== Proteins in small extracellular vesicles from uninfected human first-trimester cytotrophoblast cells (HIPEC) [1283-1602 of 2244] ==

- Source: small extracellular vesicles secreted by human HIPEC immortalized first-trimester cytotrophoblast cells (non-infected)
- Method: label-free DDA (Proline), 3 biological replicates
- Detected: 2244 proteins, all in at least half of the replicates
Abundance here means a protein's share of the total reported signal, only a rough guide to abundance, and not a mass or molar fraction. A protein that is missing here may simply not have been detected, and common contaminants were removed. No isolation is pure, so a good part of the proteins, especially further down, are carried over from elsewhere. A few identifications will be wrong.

1283. Translation machinery-associated protein 7 (TMA7): 63 ppm
1284. SEC23-interacting protein (SEC23IP): 63 ppm, known location: cytoplasmic vesicle and copii-coated vesicle membrane
1285. Sec1 family domain-containing protein 1 (SCFD1): 63 ppm, known location: cytoplasm and endoplasmic reticulum
1286. Serine/threonine-protein kinase OSR1 (OXSR1): 63 ppm, known location: cytoplasm
1287. Uridine 5'-monophosphate synthase (UMPS): 62 ppm
1288. Aspartate aminotransferase, cytoplasmic (GOT1): 62 ppm, known location: cytoplasm
1289. Guanine nucleotide-binding protein subunit alpha-14 (GNA14): 62 ppm
1290. Serine/threonine-protein phosphatase 6 catalytic subunit (PPP6C): 62 ppm, known location: mitochondrion and cytoplasm
1291. Large ribosomal subunit protein eL31 (RPL31): 62 ppm, known location: cytoplasm
1292. ADP-ribosylation factor-like protein 1 (ARL1): 62 ppm, known location: Golgi and membrane
1293. Nucleolar protein 56 (NOP56): 62 ppm, known location: nucleus and nucleolus
1294. High mobility group protein B2 (HMGB2): 61 ppm, known location: nucleus and chromosome
1295. Ubiquitin carboxyl-terminal hydrolase 8 (USP8): 61 ppm, known location: cytoplasm and nucleus
1296. Ankyrin repeat domain-containing protein 13A (ANKRD13A): 61 ppm, known location: cell membrane and late endosome
1297. 5'-nucleotidase (NT5E): 61 ppm, known location: cell membrane
1298. Proteasome activator complex subunit 2 (PSME2): 61 ppm
1299. Disintegrin and metalloproteinase domain-containing protein 17 (ADAM17): 60 ppm, known location: cell membrane
1300. Tubulin-specific chaperone A (TBCA): 60 ppm, known location: cytoplasm and cytoskeleton
1301. Metalloproteinase inhibitor 3 (TIMP3): 60 ppm, known location: secreted and extracellular space
1302. ATP synthase peripheral stalk subunit b, mitochondrial (ATP5PB): 60 ppm, known location: mitochondrion
1303. Nucleolysin TIAR (TIAL1): 60 ppm, known location: nucleus and cytoplasm
1304. Cdc42-interacting protein 4 (TRIP10): 60 ppm, known location: cytoplasm and cytoskeleton
1305. Fatty-acid amide hydrolase 1 (FAAH): 60 ppm, known location: endomembrane system and cytoplasm
1306. Mannose-1-phosphate guanylyltransferase catalytic subunit beta (GMPPB): 60 ppm, known location: cytoplasm
1307. NHP2-like protein 1 (SNU13): 59 ppm, known location: nucleus and nucleolus
1308. Prefoldin subunit 3 (VBP1): 59 ppm, known location: cytoplasm and nucleus
1309. Reversion-inducing cysteine-rich protein with Kazal motifs (RECK): 59 ppm, known location: cell membrane
1310. Kinesin-associated protein 3 (KIFAP3): 59 ppm
1311. Syntaxin-2 (STX2): 59 ppm, known location: membrane
1312. Cyclin-dependent kinase 6 (CDK6): 59 ppm, known location: cytoplasm and nucleus
1313. 3'(2'),5'-bisphosphate nucleotidase 1 (BPNT1): 59 ppm
1314. Kinesin-like protein KIF20A (KIF20A): 59 ppm, known location: Golgi and cytoplasm
1315. Ras-related protein Rab-3D (RAB3D): 59 ppm, known location: cell membrane
1316. Phosphatidylinositol 4-kinase type 2-alpha (PI4K2A): 58 ppm, known location: Golgi and membrane raft
1317. Tyrosine-protein kinase Lyn (LYN): 58 ppm, known location: cell membrane and nucleus
1318. Caprin-1 (CAPRIN1): 58 ppm, known location: cytoplasm and cytoplasmic ribonucleoprotein granule
1319. Fatty acid-binding protein, adipocyte (FABP4): 58 ppm, known location: cytoplasm and nucleus
1320. Protein canopy homolog 2 (CNPY2): 58 ppm, known location: endoplasmic reticulum
1321. Fructose-bisphosphate aldolase C (ALDOC): 58 ppm
1322. Cytochrome c1, heme protein, mitochondrial (CYC1): 58 ppm, known location: mitochondrion
1323. U5 small nuclear ribonucleoprotein 200 kDa helicase (SNRNP200): 57 ppm, known location: nucleus
1324. Collagen alpha-3(VI) chain (COL6A3): 57 ppm, known location: secreted and extracellular space
1325. Serine/arginine-rich splicing factor 6 (SRSF6): 57 ppm, known location: nucleus
1326. Laminin subunit gamma-1 (LAMC1): 57 ppm, known location: secreted and extracellular space
1327. Intraflagellar transport protein 52 homolog (IFT52): 57 ppm, known location: cell projection and cilium
1328. Hypoxanthine-guanine phosphoribosyltransferase (HPRT1): 57 ppm, known location: cytoplasm
1329. ATP synthase F(1) complex subunit gamma, mitochondrial (ATP5F1C): 57 ppm, known location: mitochondrion
1330. OTU domain-containing protein 7B (OTUD7B): 57 ppm, known location: cytoplasm and nucleus
1331. Protein LDOC1 (LDOC1): 57 ppm, known location: nucleus
1332. Serine hydroxymethyltransferase, cytosolic (SHMT1): 57 ppm, known location: cytoplasm
1333. Pre-mRNA-processing factor 6 (PRPF6): 57 ppm, known location: nucleus and nucleoplasm
1334. SPARC (SPARC): 57 ppm, known location: secreted and extracellular space
1335. Caveolae-associated protein 3 (CAVIN3): 57 ppm, known location: cytoplasm and membrane
1336. Probable ATP-dependent RNA helicase DDX47 (DDX47): 57 ppm, known location: nucleus and nucleolus
1337. Tubulin alpha-1C chain (TUBA1C): 56 ppm, known location: cytoplasm and cytoskeleton
1338. Nucleobindin-1 (NUCB1): 56 ppm, known location: Golgi and cytoplasm
1339. Vacuolar protein sorting-associated protein 16 homolog (VPS16): 56 ppm, known location: late endosome membrane and lysosome
1340. Cationic amino acid transporter 2 (SLC7A2): 56 ppm, known location: cell membrane
1341. BOS complex subunit NOMO1 (NOMO1): 56 ppm, known location: endoplasmic reticulum
1342. Proteasome subunit beta type-4 (PSMB4): 56 ppm, known location: cytoplasm and nucleus
1343. UV excision repair protein RAD23 homolog A (RAD23A): 56 ppm, known location: nucleus
1344. Basic leucine zipper and W2 domain-containing protein 2 (BZW2): 56 ppm
1345. Dynein light chain 1, cytoplasmic (DYNLL1): 55 ppm, known location: cytoplasm and cytoskeleton
1346. Coiled-coil domain-containing protein 6 (CCDC6): 55 ppm, known location: cytoplasm and cytoskeleton
1347. Spermine synthase (SMS): 55 ppm
1348. Thimet oligopeptidase (THOP1): 55 ppm, known location: cytoplasm
1349. Nuclear pore complex protein Nup93 (NUP93): 55 ppm, known location: nucleus and nuclear pore complex
1350. Heat shock 70 kDa protein 12A (HSPA12A): 55 ppm, known location: cytoplasm and nucleus
1351. Serine/threonine-protein kinase 38 (STK38): 54 ppm, known location: nucleus and cytoplasm
1352. Long-chain specific acyl-CoA dehydrogenase, mitochondrial (ACADL): 54 ppm, known location: mitochondrion
1353. SRSF protein kinase 1 (SRPK1): 54 ppm, known location: cytoplasm and nucleus
1354. Endoplasmic reticulum resident protein 44 (ERP44): 54 ppm, known location: endoplasmic reticulum
1355. Volume-regulated anion channel subunit LRRC8C (LRRC8C): 54 ppm, known location: cell membrane and endoplasmic reticulum
1356. AN1-type zinc finger protein 2B (ZFAND2B): 54 ppm, known location: endoplasmic reticulum
1357. Coronin-6 (CORO6): 54 ppm
1358. DDB1- and CUL4-associated factor 7 (DCAF7): 54 ppm, known location: cytoplasm and nucleus
1359. Aminopeptidase B (RNPEP): 54 ppm, known location: secreted
1360. Constitutive coactivator of PPAR-gamma-like protein 1 (FAM120A): 54 ppm, known location: cytoplasm and cell membrane
1361. Beta,beta-carotene 15,15'-dioxygenase (BCO1): 54 ppm, known location: cytoplasm and cytosol
1362. Splicing factor 3A subunit 1 (SF3A1): 54 ppm, known location: nucleus
1363. Dihydrolipoyllysine-residue acetyltransferase component of pyruvate dehydrogenase complex, mitochondrial (DLAT): 53 ppm, known location: mitochondrion
1364. Mitogen-activated protein kinase 14 (MAPK14): 53 ppm, known location: cytoplasm and nucleus
1365. GMP synthase [glutamine-hydrolyzing] (GMPS): 53 ppm, known location: cytoplasm and cytosol
1366. Hsp90 co-chaperone Cdc37 (CDC37): 53 ppm, known location: cytoplasm
1367. Phosphoacetylglucosamine mutase (PGM3): 53 ppm
1368. Lysyl oxidase homolog 2 (LOXL2): 53 ppm, known location: secreted and extracellular space
1369. U2 snRNP-associated SURP motif-containing protein (U2SURP): 53 ppm, known location: nucleus
1370. Protein FAM171A2 (FAM171A2): 52 ppm, known location: membrane
1371. Catenin alpha-2 (CTNNA2): 52 ppm, known location: cell membrane and cytoplasm
1372. 2-oxoglutarate dehydrogenase complex component E1 (OGDH): 52 ppm, known location: mitochondrion and nucleus
1373. Phospholipase A-2-activating protein (PLAA): 52 ppm, known location: nucleus and cytoplasm
1374. Phosphatidylinositol 4-phosphate 5-kinase type-1 alpha (PIP5K1A): 52 ppm, known location: cell membrane and cytoplasm
1375. AP-1 complex subunit mu-1 (AP1M1): 52 ppm, known location: Golgi and cytoplasmic vesicle
1376. Calcium/calmodulin-dependent protein kinase type II subunit delta (CAMK2D): 52 ppm, known location: cell membrane and sarcolemma
1377. Chromobox protein homolog 3 (CBX3): 51 ppm, known location: nucleus
1378. Protein SEC13 homolog (SEC13): 51 ppm, known location: cytoplasmic vesicle and copii-coated vesicle membrane
1379. PHD finger-like domain-containing protein 5A (PHF5A): 51 ppm, known location: nucleus
1380. Septin-8 (SEPTIN8): 51 ppm, known location: cytoplasm and cytoskeleton
1381. Erbin (ERBIN): 51 ppm, known location: cell junction and hemidesmosome
1382. Peptidyl-prolyl cis-trans isomerase H (PPIH): 51 ppm, known location: nucleus and cytoplasm
1383. ARF GTPase-activating protein GIT2 (GIT2): 51 ppm
1384. WW domain-binding protein 2 (WBP2): 51 ppm, known location: cytoplasm and nucleus
1385. GMP reductase 2 (GMPR2): 51 ppm
1386. Serine/threonine-protein kinase ULK3 (ULK3): 51 ppm, known location: cytoplasm
1387. WAS/WASL-interacting protein family member 2 (WIPF2): 51 ppm, known location: cytoplasm and cytoskeleton
1388. Protein eva-1 homolog B (EVA1B): 51 ppm, known location: membrane
1389. Inosine-5'-monophosphate dehydrogenase 1 (IMPDH1): 51 ppm, known location: cytoplasm and nucleus
1390. 5'-3' exoribonuclease 2 (XRN2): 51 ppm, known location: nucleus and nucleolus
1391. 5'-AMP-activated protein kinase subunit gamma-1 (PRKAG1): 51 ppm
1392. Lipoprotein lipase (LPL): 50 ppm, known location: cell membrane and secreted
1393. Heat shock 70 kDa protein 4L (HSPA4L): 50 ppm, known location: cytoplasm and nucleus
1394. Mesencephalic astrocyte-derived neurotrophic factor (MANF): 50 ppm, known location: secreted and endoplasmic reticulum
1395. Ras-related protein Rap-2a (RAP2A): 50 ppm, known location: midbody and cell projection
1396. Peflin (PEF1): 50 ppm, known location: cytoplasm and endoplasmic reticulum
1397. Ras-related protein Rab-11A (RAB11A): 50 ppm, known location: cell membrane and endosome membrane
1398. UDP-glucose 4-epimerase (GALE): 50 ppm
1399. STE20-like serine/threonine-protein kinase (SLK): 50 ppm, known location: cytoplasm
1400. Nuclear RNA export factor 1 (NXF1): 50 ppm, known location: nucleus and nucleoplasm
1401. Actin-related protein 10 (ACTR10): 50 ppm, known location: cytoplasm and cytoskeleton
1402. Transcription elongation factor SPT5 (SUPT5H): 50 ppm, known location: nucleus
1403. Mitochondrial adenyl nucleotide antiporter SLC25A24 (SLC25A24): 50 ppm, known location: mitochondrion
1404. Nucleoside diphosphate kinase A (NME1): 49 ppm, known location: cytoplasm and nucleus
1405. Mitochondrial import receptor subunit TOM40 homolog (TOMM40): 49 ppm, known location: mitochondrion
1406. Integrin beta-5 (ITGB5): 49 ppm, known location: cell membrane
1407. Vacuolar protein sorting-associated protein 26A (VPS26A): 49 ppm, known location: cytoplasm and endosome membrane
1408. Elongation factor 1-alpha 2 (EEF1A2): 49 ppm, known location: endoplasmic reticulum
1409. Histone deacetylase 2 (HDAC2): 49 ppm, known location: nucleus and cytoplasm
1410. Unconventional myosin-Va (MYO5A): 49 ppm
1411. 1-phosphatidylinositol 4,5-bisphosphate phosphodiesterase delta-3 (PLCD3): 49 ppm, known location: membrane and cytoplasm
1412. FAS-associated factor 2 (FAF2): 49 ppm, known location: cytoplasm and lipid droplet
1413. Collagen alpha-1(XVIII) chain (COL18A1): 48 ppm, known location: secreted and extracellular space
1414. N-acetyl-D-glucosamine kinase (NAGK): 48 ppm
1415. Succinate--CoA ligase [ADP-forming] subunit beta, mitochondrial (SUCLA2): 48 ppm, known location: mitochondrion
1416. Isocitrate dehydrogenase [NAD] subunit beta, mitochondrial (IDH3B): 48 ppm, known location: mitochondrion
1417. Serine/threonine-protein phosphatase 2A activator (PTPA): 48 ppm, known location: cytoplasm and nucleus
1418. Leucine-rich PPR motif-containing protein, mitochondrial (LRPPRC): 48 ppm, known location: mitochondrion and nucleus
1419. Tubulin gamma-1 chain (TUBG1): 48 ppm, known location: cytoplasm and cytoskeleton
1420. ER membrane protein complex subunit 2 (EMC2): 48 ppm, known location: endoplasmic reticulum
1421. cAMP-dependent protein kinase catalytic subunit alpha (PRKACA): 47 ppm, known location: cytoplasm and cell membrane
1422. NPC intracellular cholesterol transporter 1 (NPC1): 47 ppm, known location: late endosome membrane and lysosome
1423. Receptor-type tyrosine-protein phosphatase F (PTPRF): 47 ppm, known location: membrane
1424. C-terminal-binding protein 1 (CTBP1): 47 ppm, known location: cytoplasm and nucleus
1425. Serine/threonine-protein phosphatase 2A 56 kDa regulatory subunit epsilon isoform (PPP2R5E): 47 ppm, known location: cytoplasm
1426. Ubiquilin-2 (UBQLN2): 47 ppm, known location: cytoplasm and nucleus
1427. Nuclear pore complex protein Nup155 (NUP155): 47 ppm, known location: nucleus and nuclear pore complex
1428. Afadin (AFDN): 47 ppm, known location: cell junction and adherens junction
1429. Hydroxymethylglutaryl-CoA synthase, cytoplasmic (HMGCS1): 47 ppm, known location: cytoplasm
1430. Acidic leucine-rich nuclear phosphoprotein 32 family member A (ANP32A): 46 ppm, known location: nucleus and cytoplasm
1431. Lipoma-preferred partner (LPP): 46 ppm, known location: nucleus and cytoplasm
1432. Aminoacyl tRNA synthase complex-interacting multifunctional protein 2 (AIMP2): 46 ppm, known location: cytoplasm and cytosol
1433. Protein phosphatase 1G (PPM1G): 46 ppm, known location: cytoplasm and membrane
1434. Protein phosphatase 3 catalytic subunit alpha (PPP3CA): 46 ppm, known location: cytoplasm and cell membrane
1435. Ras-related protein Rab-27A (RAB27A): 46 ppm, known location: membrane and melanosome
1436. Pleckstrin (PLEK): 46 ppm
1437. Collagen alpha-2(VI) chain (COL6A2): 46 ppm, known location: secreted and extracellular space
1438. Epidermal growth factor receptor (EGFR): 46 ppm, known location: cell membrane and endoplasmic reticulum
1439. 26S proteasome non-ATPase regulatory subunit 5 (PSMD5): 46 ppm
1440. Rho-related GTP-binding protein RhoE (RND3): 46 ppm, known location: Golgi
1441. 26S proteasome non-ATPase regulatory subunit 10 (PSMD10): 45 ppm, known location: cytoplasm and nucleus
1442. Nuclear pore complex protein Nup205 (NUP205): 45 ppm, known location: nucleus and nuclear pore complex
1443. TIP41-like protein (TIPRL): 45 ppm, known location: cytoplasm
1444. Membrane-associated progesterone receptor component 2 (PGRMC2): 45 ppm, known location: membrane and nucleus
1445. Aflatoxin B1 aldehyde reductase member 4 (AKR7L): 45 ppm
1446. Lactoylglutathione lyase (GLO1): 45 ppm
1447. Casein kinase I isoform gamma-3 (CSNK1G3): 45 ppm, known location: cytoplasm
1448. Acetyl-CoA carboxylase 1 (ACACA): 45 ppm, known location: cytoplasm and cytosol
1449. Desumoylating isopeptidase 1 (DESI1): 45 ppm, known location: cytoplasm and nucleus
1450. Quinone oxidoreductase (CRYZ): 44 ppm, known location: cytoplasm
1451. Hydroxyacylglutathione hydrolase, mitochondrial (HAGH): 44 ppm, known location: mitochondrion and cytoplasm
1452. Sister chromatid cohesion protein PDS5 homolog B (PDS5B): 44 ppm, known location: nucleus
1453. Transmembrane 9 superfamily member 2 (TM9SF2): 44 ppm, known location: endosome membrane and Golgi
1454. N-terminal Xaa-Pro-Lys N-methyltransferase 1 (NTMT1): 44 ppm, known location: nucleus
1455. NEDD8-activating enzyme E1 regulatory subunit (NAE1): 44 ppm, known location: cell membrane
1456. Protein flightless-1 homolog (FLII): 44 ppm, known location: nucleus and cytoplasm
1457. Mitochondrial import inner membrane translocase subunit TIM50 (TIMM50): 44 ppm, known location: mitochondrion and nucleus
1458. 6-phosphogluconolactonase (PGLS): 44 ppm, known location: cytoplasm
1459. Periostin (POSTN): 44 ppm, known location: Golgi and secreted
1460. Farnesyl pyrophosphate synthase (FDPS): 44 ppm, known location: cytoplasm
1461. Spermatid perinuclear RNA-binding protein (STRBP): 44 ppm, known location: cytoplasm
1462. Atlastin-2 (ATL2): 44 ppm, known location: endoplasmic reticulum
1463. Small nuclear ribonucleoprotein F (SNRPF): 44 ppm, known location: cytoplasm and cytosol
1464. Prefoldin subunit 2 (PFDN2): 43 ppm, known location: nucleus and cytoplasm
1465. Nucleolar GTP-binding protein 1 (GTPBP4): 43 ppm
1466. MMS19 nucleotide excision repair protein homolog (MMS19): 43 ppm, known location: nucleus and cytoplasm
1467. SWI/SNF-related matrix-associated actin-dependent regulator of chromatin subfamily A member 5 (SMARCA5): 43 ppm, known location: nucleus and chromosome
1468. DNA topoisomerase 2-alpha (TOP2A): 43 ppm, known location: cytoplasm and nucleus
1469. Vesicle-associated membrane protein-associated protein B/C (VAPB): 43 ppm, known location: endoplasmic reticulum
1470. Nidogen-2 (NID2): 43 ppm, known location: secreted and extracellular space
1471. Exocyst complex component 4 (EXOC4): 43 ppm, known location: midbody and midbody ring
1472. Serine/arginine-rich splicing factor 7 (SRSF7): 43 ppm, known location: nucleus and cytoplasm
1473. Rho guanine nucleotide exchange factor 1 (ARHGEF1): 43 ppm, known location: cytoplasm and membrane
1474. Protein kinase C beta type (PRKCB): 43 ppm, known location: cytoplasm and nucleus
1475. Protein tweety homolog 3 (TTYH3): 42 ppm, known location: cell membrane
1476. Protein-L-isoaspartate(D-aspartate) O-methyltransferase (PCMT1): 42 ppm, known location: cytoplasm and cytosol
1477. Signal recognition particle receptor subunit beta (SRPRB): 42 ppm, known location: endoplasmic reticulum
1478. Connective tissue growth factor (CTGF): 42 ppm
1479. NAD(P) transhydrogenase, mitochondrial (NNT): 42 ppm, known location: mitochondrion
1480. Rho guanine nucleotide exchange factor 7 (ARHGEF7): 42 ppm, known location: cell junction and focal adhesion
1481. Protein farnesyltransferase/geranylgeranyltransferase type-1 subunit alpha (FNTA): 42 ppm
1482. Putative small nuclear ribonucleoprotein G-like protein 15 (SNRPGP15): 42 ppm, known location: nucleus
1483. C-terminal-binding protein 2 (CTBP2): 42 ppm, known location: nucleus and synapse
1484. Tubulin-folding cofactor B (TBCB): 42 ppm, known location: cytoplasm and cytoskeleton
1485. Melanoma-associated antigen D2 (MAGED2): 42 ppm
1486. Aldo-keto reductase family 1 member B10 (AKR1B10): 42 ppm, known location: lysosome and secreted
1487. Nicastrin (NCSTN): 42 ppm, known location: membrane and cytoplasmic vesicle membrane
1488. N-alpha-acetyltransferase 10 (NAA10): 42 ppm, known location: cytoplasm and nucleus
1489. Ras-related protein Rab-31 (RAB31): 41 ppm, known location: Golgi and early endosome
1490. Sister chromatid cohesion protein PDS5 homolog A (PDS5A): 41 ppm, known location: nucleus
1491. Monocarboxylate transporter 4 (SLC16A3): 41 ppm, known location: cell membrane and basolateral cell membrane
1492. Ribosome quality control complex subunit TCF25 (TCF25): 41 ppm, known location: nucleus and cytoplasm
1493. Dual specificity mitogen-activated protein kinase kinase 3 (MAP2K3): 41 ppm
1494. High affinity cationic amino acid transporter 1 (SLC7A1): 41 ppm, known location: cell membrane
1495. Exosome complex exonuclease RRP44 (DIS3): 41 ppm, known location: cytoplasm and nucleus
1496. Diacylglycerol kinase alpha (DGKA): 41 ppm, known location: cytoplasm and cytosol
1497. Intraflagellar transport protein 20 homolog (IFT20): 41 ppm, known location: Golgi and cytoplasm
1498. Heme oxygenase 2 (HMOX2): 41 ppm, known location: microsome membrane and endoplasmic reticulum
1499. Vacuolar protein sorting-associated protein 52 homolog (VPS52): 41 ppm, known location: Golgi and endosome membrane
1500. Coiled-coil domain-containing protein 25 (CCDC25): 41 ppm, known location: cell membrane and endomembrane system
1501. General vesicular transport factor p115 (USO1): 41 ppm, known location: cytoplasm and cytosol
1502. RNA-binding protein EWS (EWSR1): 41 ppm, known location: nucleus and cytoplasm
1503. Double-stranded RNA-specific adenosine deaminase (ADAR): 41 ppm, known location: cytoplasm and nucleus
1504. SH3 domain-binding protein 4 (SH3BP4): 41 ppm, known location: membrane and clathrin-coated pit
1505. Histone H3.2 (H3C15): 40 ppm, known location: nucleus and chromosome
1506. Glutamate--cysteine ligase regulatory subunit (GCLM): 40 ppm
1507. Neuronal calcium sensor 1 (NCS1): 40 ppm, known location: Golgi and postsynaptic density
1508. Myelin regulatory factor (MYRF): 40 ppm, known location: endoplasmic reticulum and nucleus
1509. Vacuolar protein sorting-associated protein 45 (VPS45): 40 ppm, known location: Golgi and endosome membrane
1510. Chromobox protein homolog 5 (CBX5): 40 ppm, known location: nucleus and chromosome
1511. NEDD8-activating enzyme E1 catalytic subunit (UBA3): 40 ppm
1512. Serine/threonine-protein kinase A-Raf (ARAF): 40 ppm
1513. Intraflagellar transport protein 74 homolog (IFT74): 40 ppm, known location: cell projection and cilium
1514. Acyl-protein thioesterase 2 (LYPLA2): 40 ppm, known location: cytoplasm
1515. SH3 domain-binding glutamic acid-rich-like protein 3 (SH3BGRL3): 40 ppm, known location: cytoplasm and cytosol
1516. Ras-related protein Rab-4A (RAB4A): 40 ppm, known location: membrane and cytoplasm
1517. Guanine nucleotide-binding protein G(I)/G(S)/G(O) subunit gamma-12 (GNG12): 40 ppm, known location: cell membrane
1518. U1 small nuclear ribonucleoprotein 70 kDa (SNRNP70): 40 ppm, known location: nucleus and nucleoplasm
1519. Serine/threonine-protein phosphatase 6 regulatory subunit 3 (PPP6R3): 39 ppm, known location: cytoplasm and nucleus
1520. Ras-related GTP-binding protein A (RRAGA): 39 ppm, known location: cytoplasm and nucleus
1521. CCR4-NOT transcription complex subunit 1 (CNOT1): 39 ppm, known location: cytoplasm and p-body
1522. Clathrin heavy chain 2 (CLTCL1): 39 ppm, known location: cytoplasmic vesicle membrane and membrane
1523. Charged multivesicular body protein 6 (CHMP6): 39 ppm, known location: endomembrane system and endosome membrane
1524. Myb-binding protein 1A (MYBBP1A): 39 ppm, known location: cytoplasm and nucleus
1525. Rap1 GTPase-GDP dissociation stimulator 1 (RAP1GDS1): 39 ppm, known location: cytoplasm and cytosol
1526. Putative lipid scramblase CLPTM1 (CLPTM1): 39 ppm, known location: membrane
1527. GTPase-activating protein and VPS9 domain-containing protein 1 (GAPVD1): 39 ppm, known location: membrane and endosome
1528. Calcium homeostasis modulator protein 2 (CALHM2): 39 ppm, known location: cell membrane
1529. Mitochondrial proton/calcium exchanger protein (LETM1): 39 ppm, known location: mitochondrion
1530. Sideroflexin-1 (SFXN1): 39 ppm, known location: mitochondrion
1531. Ras-related protein Rab-22A (RAB22A): 39 ppm, known location: endosome membrane and cell membrane
1532. SHC-transforming protein 1 (SHC1): 39 ppm, known location: cytoplasm and cell junction
1533. Serine/arginine-rich splicing factor 9 (SRSF9): 39 ppm, known location: nucleus
1534. Methionine aminopeptidase 1 (METAP1): 38 ppm, known location: cytoplasm
1535. Developmentally-regulated GTP-binding protein 1 (DRG1): 38 ppm, known location: nucleus and cytoplasm
1536. Adhesion G-protein coupled receptor G6 (ADGRG6): 38 ppm, known location: cell membrane
1537. Dihydropteridine reductase (QDPR): 38 ppm
1538. Aldo-keto reductase family 1 member C4 (AKR1C4): 38 ppm, known location: cytoplasm and cytosol
1539. Phosphoribosyl pyrophosphate synthase-associated protein 1 (PRPSAP1): 38 ppm
1540. Putative hydrolase DDAH2 (DDAH2): 38 ppm, known location: cytoplasm and mitochondrion
1541. Histone acetyltransferase type B catalytic subunit (HAT1): 38 ppm, known location: nucleus and mitochondrion
1542. RNA cytidine acetyltransferase (NAT10): 38 ppm, known location: nucleus and nucleolus
1543. Intraflagellar transport protein 88 homolog (IFT88): 38 ppm, known location: cytoplasm and cytoskeleton
1544. G protein-coupled receptor kinase 6 (GRK6): 38 ppm, known location: membrane
1545. 4-trimethylaminobutyraldehyde dehydrogenase (ALDH9A1): 38 ppm, known location: cytoplasm and cytosol
1546. Importin subunit alpha-3 (KPNA4): 38 ppm, known location: cytoplasm and nucleus
1547. Protein scribble homolog (SCRIB): 38 ppm, known location: cell membrane and cell junction
1548. NHL repeat-containing protein 2 (NHLRC2): 38 ppm, known location: cytoplasm and cytosol
1549. Phosphoribosylformylglycinamidine synthase (PFAS): 38 ppm, known location: cytoplasm
1550. Histone H3.3 (H3-3A): 38 ppm, known location: nucleus and chromosome
1551. Zinc transporter ZIP10 (SLC39A10): 38 ppm, known location: cell membrane and apical cell membrane
1552. Long-chain-fatty-acid--CoA ligase 1 (ACSL1): 38 ppm, known location: mitochondrion and peroxisome
1553. General transcription factor II-I (GTF2I): 38 ppm, known location: cytoplasm and nucleus
1554. Four and a half LIM domains protein 3 (FHL3): 37 ppm, known location: nucleus and cytoplasm
1555. Laminin subunit alpha-5 (LAMA5): 37 ppm, known location: secreted and extracellular space
1556. Dynamin-3 (DNM3): 37 ppm, known location: cytoplasm and cytoskeleton
1557. LEM domain-containing protein 2 (LEMD2): 37 ppm, known location: nucleus and cytoplasm
1558. Septin-10 (SEPTIN10): 37 ppm, known location: cytoplasm and cytoskeleton
1559. Ceramide synthase 2 (CERS2): 37 ppm, known location: endoplasmic reticulum
1560. Cytoplasmic FMR1-interacting protein 2 (CYFIP2): 37 ppm, known location: cytoplasm and nucleus
1561. Ragulator complex protein LAMTOR1 (LAMTOR1): 37 ppm, known location: lysosome and late endosome membrane
1562. Proteasome activator complex subunit 3 (PSME3): 37 ppm, known location: nucleus and cytoplasm
1563. Erlin-2 (ERLIN2): 37 ppm, known location: endoplasmic reticulum
1564. Presequence protease, mitochondrial (PITRM1): 36 ppm, known location: mitochondrion
1565. Semaphorin-3C (SEMA3C): 36 ppm, known location: secreted
1566. Testin (TES): 36 ppm, known location: cytoplasm and cell junction
1567. Glyoxalase domain-containing protein 4 (GLOD4): 36 ppm, known location: mitochondrion
1568. Cullin-2 (CUL2): 36 ppm, known location: nucleus
1569. Putative endoplasmin-like protein (HSP90B2P): 36 ppm
1570. Calcium load-activated calcium channel (TMCO1): 36 ppm, known location: endoplasmic reticulum and Golgi
1571. Myeloid leukemia factor 2 (MLF2): 36 ppm, known location: cytoplasm and nucleus
1572. Calcineurin B homologous protein 1 (CHP1): 36 ppm, known location: nucleus and cytoplasm
1573. Syntaxin-binding protein 2 (STXBP2): 36 ppm
1574. RNA 2'-O-methyltransferase FBLL1 (FBLL1): 36 ppm, known location: nucleus and nucleolus
1575. Intraflagellar transport protein 57 homolog (IFT57): 36 ppm, known location: cell projection and cilium
1576. Histone H2A type 1-B/E (H2AC4): 36 ppm, known location: nucleus and chromosome
1577. ER membrane protein complex subunit 1 (EMC1): 36 ppm, known location: endoplasmic reticulum
1578. Cytochrome b-c1 complex subunit 1, mitochondrial (UQCRC1): 36 ppm, known location: mitochondrion
1579. Band 4.1-like protein 1 (EPB41L1): 36 ppm, known location: cytoplasm and cytoskeleton
1580. Single-stranded DNA-binding protein, mitochondrial (SSBP1): 36 ppm, known location: mitochondrion
1581. Serine/threonine-protein kinase PLK1 (PLK1): 36 ppm, known location: nucleus and chromosome
1582. Protein NDRG3 (NDRG3): 36 ppm
1583. Succinate dehydrogenase [ubiquinone] iron-sulfur subunit, mitochondrial (SDHB): 36 ppm, known location: mitochondrion
1584. Sigma non-opioid intracellular receptor 1 (SIGMAR1): 36 ppm, known location: nucleus and cytoplasmic vesicle
1585. Glucosidase 2 subunit beta (PRKCSH): 35 ppm, known location: endoplasmic reticulum
1586. WD40 repeat-containing protein SMU1 (SMU1): 35 ppm, known location: cytoplasm and nucleus
1587. Exocyst complex component 1 (EXOC1): 35 ppm, known location: midbody and midbody ring
1588. Acylamino-acid-releasing enzyme (APEH): 35 ppm, known location: cytoplasm
1589. Phenylalanine--tRNA ligase beta subunit (FARSB): 35 ppm, known location: cytoplasm
1590. Serine/threonine-protein kinase 10 (STK10): 35 ppm, known location: cell membrane
1591. V-type proton ATPase subunit C 1 (ATP6V1C1): 35 ppm, known location: cytoplasmic vesicle and secretory vesicle
1592. Protein LSM12 (LSM12): 35 ppm, known location: cytoplasm
1593. Protein ERGIC-53 (LMAN1): 35 ppm, known location: endoplasmic reticulum and Golgi
1594. Translation initiation factor eIF2B subunit alpha (EIF2B1): 35 ppm, known location: cytoplasm and cytosol
1595. Transportin-2 (TNPO2): 34 ppm, known location: cytoplasm and nucleus
1596. Beta-centractin (ACTR1B): 34 ppm, known location: cytoplasm and cytoskeleton
1597. Very-long-chain (3R)-3-hydroxyacyl-CoA dehydratase 3 (HACD3): 34 ppm, known location: endoplasmic reticulum
1598. Desmoglein-2 (DSG2): 34 ppm, known location: cell membrane and cell junction
1599. Biliverdin reductase A (BLVRA): 34 ppm, known location: cytoplasm and cytosol
1600. Pleckstrin homology domain-containing family O member 2 (PLEKHO2): 34 ppm
1601. Ubiquitin-protein ligase E3A (UBE3A): 34 ppm, known location: cytoplasm and nucleus
1602. Splicing regulator ARVCF (ARVCF): 34 ppm, known location: cell junction and adherens junction